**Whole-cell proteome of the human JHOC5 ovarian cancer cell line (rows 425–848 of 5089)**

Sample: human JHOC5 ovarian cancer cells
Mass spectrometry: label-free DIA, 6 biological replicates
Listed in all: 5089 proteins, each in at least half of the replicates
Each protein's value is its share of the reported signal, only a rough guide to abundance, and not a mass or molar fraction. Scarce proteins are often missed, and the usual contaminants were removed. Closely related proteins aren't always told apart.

HSPA6 | 410 ppm
PPA2 | 410 ppm
PABPC4 | 410 ppm
COPB2 | 400 ppm
RPLP2 | 400 ppm
CALU | 400 ppm
CPNE1 | 400 ppm
KPNA2 | 400 ppm
RPL28 | 400 ppm
ATXN10 | 400 ppm
RUVBL2 | 400 ppm
ACOT7 | 400 ppm
USP14 | 400 ppm
VCL | 390 ppm
GLRX3 | 390 ppm
SND1 | 390 ppm
SLIRP | 390 ppm
RPL32 | 390 ppm
PTBP1 | 390 ppm
PGD | 390 ppm
UBE2I | 390 ppm
SF3B1 | 390 ppm
MRPL12 | 390 ppm
CCT7 | 390 ppm
ACAT1 | 390 ppm
PSMA5 | 390 ppm
UBE2M | 390 ppm
EIF4A3 | 390 ppm
CRYZ | 390 ppm
ATP5PO | 390 ppm
ADK | 380 ppm
TXNDC17 | 380 ppm
RAC3/RAC1 | 380 ppm
RPLP1 | 380 ppm
PSMD1 | 380 ppm
CD44 | 380 ppm
U2AF2 | 380 ppm
DDX17 | 380 ppm
FKBP2 | 380 ppm
MAT2A | 380 ppm
TOMM34 | 370 ppm
RALY | 370 ppm
SYPL1 | 370 ppm
FKBP4 | 370 ppm
HMGB1 | 370 ppm
AARSD1 | 370 ppm
BLVRB | 370 ppm
PGRMC1 | 370 ppm
EIF3G | 370 ppm
RAB5C | 370 ppm
HDGF | 370 ppm
TUBAL3/TUBA4A/TUBA1C/… | 370 ppm
HLA-C | 360 ppm
RBM4B/RBM4 | 360 ppm
CFL2 | 360 ppm
PAFAH1B3 | 360 ppm
PGAM1 | 360 ppm
TSN | 360 ppm
PSMD14 | 360 ppm
EIF3B | 360 ppm
ANP32A | 360 ppm
SDHB | 360 ppm
EPRS1 | 360 ppm
DDX5 | 360 ppm
EIF2S1 | 360 ppm
FH | 360 ppm
PSMB7 | 360 ppm
PRMT1 | 350 ppm
PSMB6 | 350 ppm
VARS1 | 350 ppm
PDCL3 | 350 ppm
LYPLA1 | 350 ppm
PAK2 | 350 ppm
DDX21 | 350 ppm
HSPH1 | 350 ppm
PQBP1 | 350 ppm
DAP3 | 350 ppm
RTCB | 350 ppm
CTTN | 350 ppm
PARP1 | 350 ppm
DPY30 | 350 ppm
PRDX4 | 350 ppm
CLIC4 | 340 ppm
PDCD5 | 340 ppm
PIP4K2C | 340 ppm
UQCRC2 | 340 ppm
PCBP3/PCBP1/PCBP2 | 340 ppm
PPP1CC/PPP1CA/PPP1CB | 340 ppm
S100A13 | 340 ppm
GNG12 | 340 ppm
H2AZ1/H2AZ2 | 340 ppm
ARPC5 | 340 ppm
RBMS2 | 340 ppm
CAPN1 | 340 ppm
ATP1B1 | 340 ppm
CAV1 | 340 ppm
AIMP2 | 340 ppm
IQGAP1 | 330 ppm
TFG | 330 ppm
ARF1 | 330 ppm
VAPA | 330 ppm
CYCS | 330 ppm
GDI2 | 330 ppm
ARF6 | 330 ppm
CAD | 330 ppm
EIF3C | 330 ppm
SRSF9 | 330 ppm
TCEA1 | 330 ppm
ACP1 | 330 ppm
PSMB4 | 330 ppm
FDXR | 330 ppm
TARS1 | 330 ppm
USP5 | 330 ppm
FEN1 | 330 ppm
EIF3I | 330 ppm
ATP6V1B2 | 330 ppm
ACTG1 | 330 ppm
DDB1 | 330 ppm
ARF4 | 320 ppm
PHF5A | 320 ppm
MTCH2 | 320 ppm
ADRM1 | 320 ppm
RPL37A | 320 ppm
FKBP3 | 320 ppm
ATP2A2 | 320 ppm
AMPD2 | 320 ppm
TMED7 | 320 ppm
CAPNS1 | 320 ppm
CUTA | 320 ppm
PPP1R2 | 320 ppm
PSMC6 | 320 ppm
NSF | 320 ppm
RNH1 | 320 ppm
UCHL5 | 320 ppm
NIT2 | 320 ppm
RARS1 | 310 ppm
RAB2A/RAB2B | 310 ppm
UQCRC1 | 310 ppm
NUDC | 310 ppm
SERPINB9 | 310 ppm
GALE | 310 ppm
SLC25A10 | 310 ppm
ATP5F1C | 310 ppm
SSB | 310 ppm
GCN1 | 310 ppm
MCM2 | 310 ppm
SRRM2 | 310 ppm
DEK | 310 ppm
DNM1L | 310 ppm
DDX54 | 310 ppm
MYO1C | 310 ppm
KHSRP | 300 ppm
BSG | 300 ppm
EIF4H | 300 ppm
VMA21 | 300 ppm
PACSIN2 | 300 ppm
RPS29 | 300 ppm
CALM1/CALM2/CALM3 | 300 ppm
API5 | 300 ppm
EPS8L2 | 290 ppm
UQCRFS1 | 290 ppm
NSDHL | 290 ppm
PRKCSH | 290 ppm
FTSJ3 | 290 ppm
HLA-A | 290 ppm
EIF4G1 | 290 ppm
HLTF | 290 ppm
RBM14 | 290 ppm
NMT1 | 290 ppm
PSMD13 | 290 ppm
CHORDC1 | 290 ppm
ACTR2 | 290 ppm
UPP1 | 290 ppm
PSMD4 | 290 ppm
CORO1B | 290 ppm
HNRNPL | 290 ppm
MCM3 | 290 ppm
TMEM109 | 280 ppm
ACADM | 280 ppm
DDX1 | 280 ppm
GLO1 | 280 ppm
CTNND1 | 280 ppm
ELOB | 280 ppm
PSMC5 | 280 ppm
WDR77 | 280 ppm
HNRNPR | 280 ppm
ACOT9 | 280 ppm
MAPRE1 | 280 ppm
CSDE1 | 280 ppm
SMS | 280 ppm
PPA1 | 280 ppm
CBX3 | 280 ppm
COX5A | 280 ppm
FUS | 280 ppm
SRI | 280 ppm
RPS20 | 280 ppm
PFKP | 280 ppm
ATP5F1D | 270 ppm
SYNGR2 | 270 ppm
RAC1 | 270 ppm
ILF3 | 270 ppm
RBM12 | 270 ppm
PUF60 | 270 ppm
RCN1 | 270 ppm
EIF5B | 270 ppm
HEXB | 270 ppm
ARCN1 | 270 ppm
SMC5 | 270 ppm
DCTN2 | 270 ppm
PLS3 | 270 ppm
MYOF | 270 ppm
ASAH1 | 270 ppm
GART | 270 ppm
GARS1 | 270 ppm
TAPBP | 270 ppm
HMOX1 | 270 ppm
PLIN3 | 270 ppm
ZNF207 | 270 ppm
EIF2S2 | 270 ppm
CAPZA1 | 270 ppm
LMAN2 | 270 ppm
YARS1 | 260 ppm
CSNK2B | 260 ppm
DDT | 260 ppm
HSD17B10 | 260 ppm
RPS10 | 260 ppm
FAF2 | 260 ppm
YWHAQ | 260 ppm
SRM | 260 ppm
EIF3A | 260 ppm
LAP3 | 260 ppm
ATP5PD | 260 ppm
RABL6 | 260 ppm
PAFAH1B2 | 260 ppm
MAPK1 | 260 ppm
EIF5 | 260 ppm
STRAP | 260 ppm
NEU1 | 260 ppm
PCBD1 | 260 ppm
ADSS2 | 260 ppm
CKAP4 | 260 ppm
ANP32B | 260 ppm
ACO2 | 260 ppm
SRP9 | 260 ppm
TRAPPC3 | 260 ppm
SCP2 | 260 ppm
KIF5B | 260 ppm
ARL8B | 260 ppm
RPL35A | 260 ppm
HYOU1 | 260 ppm
EIF3K | 260 ppm
ERO1A | 260 ppm
GTF2I | 260 ppm
TPM1 | 260 ppm
OTUB1 | 250 ppm
COTL1 | 250 ppm
PRMT5 | 250 ppm
CPVL | 250 ppm
HMGB3 | 250 ppm
TUBB4B | 250 ppm
SARNP | 250 ppm
CAND1 | 250 ppm
SQSTM1 | 250 ppm
SNRPB | 250 ppm
VASP | 250 ppm
RNPEP | 250 ppm
SEPTIN10 | 250 ppm
TMED10 | 250 ppm
SEC22B | 250 ppm
STOML2 | 250 ppm
ALDOC | 250 ppm
PSMF1 | 250 ppm
NDUFB11 | 240 ppm
EIF3D | 240 ppm
SF3B3 | 240 ppm
ELAVL1 | 240 ppm
HNRNPAB | 240 ppm
CTSZ | 240 ppm
EIF2B4 | 240 ppm
PSMD3 | 240 ppm
NRDC | 240 ppm
NRAS/KRAS | 240 ppm
GFPT1 | 240 ppm
PTBP2 | 240 ppm
ACTR3 | 240 ppm
LMNB1 | 240 ppm
LARP1 | 240 ppm
MCM5 | 240 ppm
ARPC2 | 240 ppm
SNRPD1 | 240 ppm
PSMB8 | 240 ppm
PPP1CA | 240 ppm
PGS1 | 240 ppm
NEDD8 | 240 ppm
EIF3F | 240 ppm
EHD1 | 240 ppm
RAB33B | 240 ppm
STAT3 | 240 ppm
HARS1 | 240 ppm
HNRNPUL1 | 240 ppm
DPYSL3 | 240 ppm
PADI2 | 240 ppm
KPNA6 | 240 ppm
IGF2BP3 | 240 ppm
ESYT2 | 240 ppm
DYNC1H1 | 240 ppm
PSMC3 | 240 ppm
GSDMD | 240 ppm
DAD1 | 230 ppm
DDX6 | 230 ppm
SLC25A24 | 230 ppm
DDAH1 | 230 ppm
DHX15 | 230 ppm
ATP5ME | 230 ppm
FDPS | 230 ppm
TMEM106B | 230 ppm
GPX4 | 230 ppm
TRIM25 | 230 ppm
VPS29 | 230 ppm
UBE2K | 230 ppm
THUMPD3 | 230 ppm
SNX2 | 230 ppm
EIF3H | 230 ppm
PSME2 | 230 ppm
UBE2L3 | 230 ppm
HPRT1 | 230 ppm
NDUFB9 | 230 ppm
TRMT112 | 230 ppm
TXNL1 | 230 ppm
APMAP | 230 ppm
ABCF1 | 230 ppm
TMEM33 | 230 ppm
TOP1 | 230 ppm
LRRC40 | 230 ppm
SERPINB6 | 230 ppm
DDX18 | 230 ppm
TMX1 | 230 ppm
BAG6 | 230 ppm
ATP6V1E1 | 230 ppm
SEC11A | 230 ppm
SEC31A | 230 ppm
EFTUD2 | 230 ppm
DUSP3 | 230 ppm
PYGB | 230 ppm
LIN7C | 230 ppm
NUDT21 | 230 ppm
LAMA3 | 230 ppm
NSFL1C | 220 ppm
ARPC1B | 220 ppm
IDE | 220 ppm
TUBB6 | 220 ppm
MAGEA4 | 220 ppm
SKP1 | 220 ppm
DENR | 220 ppm
PSAT1 | 220 ppm
RABIF | 220 ppm
XRN2 | 220 ppm
BAX | 220 ppm
PNP | 220 ppm
MESD | 220 ppm
GSS | 220 ppm
PSMD11 | 220 ppm
GNB1 | 220 ppm
RTRAF | 220 ppm
RECQL | 220 ppm
EIF3E | 220 ppm
PGP | 220 ppm
PSMD7 | 220 ppm
CHMP4B | 220 ppm
PSMD6 | 220 ppm
SSR4 | 220 ppm
TNPO2/TNPO1 | 220 ppm
AIMP1 | 220 ppm
TPR | 220 ppm
MAGOH/MAGOHB | 220 ppm
NASP | 220 ppm
RDH14 | 220 ppm
IDH1 | 220 ppm
MRTO4 | 220 ppm
BAG2 | 220 ppm
RAD23B | 220 ppm
PRPF19 | 220 ppm
SSBP1 | 220 ppm
CNN3 | 220 ppm
SF1 | 220 ppm
RBMX | 210 ppm
AIFM1 | 210 ppm
NDUFV2 | 210 ppm
NDUFS1 | 210 ppm
ITPA | 210 ppm
ACOX1 | 210 ppm
SUPT16H | 210 ppm
PEPD | 210 ppm
NUP107 | 210 ppm
PPIF | 210 ppm
DLAT | 210 ppm
TOMM40 | 210 ppm
ATP6V1B1/ATP6V1B2 | 210 ppm
PFDN5 | 210 ppm
ZYX | 210 ppm
SF3B2 | 210 ppm
ATP1B3 | 210 ppm
DLST | 210 ppm
PGM3 | 210 ppm
SET | 210 ppm
BCAP31 | 210 ppm
NSUN2 | 210 ppm
ATOX1 | 210 ppm
SEC61B | 210 ppm
BZW1 | 210 ppm
QARS1 | 210 ppm
HNRNPUL2 | 210 ppm
CDK1 | 210 ppm
TES | 210 ppm
LARS1 | 210 ppm
MCM6 | 210 ppm
DHCR7 | 210 ppm
ETHE1 | 210 ppm
CPOX | 210 ppm
HSPA4L | 210 ppm
ME1 | 210 ppm
PDCD6IP | 200 ppm
FHL2 | 200 ppm
APRT | 200 ppm